## FHOD3 (formin homology 2 domain containing 3), Equus caballus

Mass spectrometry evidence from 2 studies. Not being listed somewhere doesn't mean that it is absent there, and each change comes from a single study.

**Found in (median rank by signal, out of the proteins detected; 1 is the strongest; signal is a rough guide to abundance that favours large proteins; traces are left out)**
right atrium [#1700 of 3900 (2 studies, 1100 to 2400)]
left atrium [#1800 of 3800 (2 studies, 1300 to 2300)]
left ventricle [#2200 of 4500 (1 study)]
right ventricle [#2300 of 4600 (1 study)]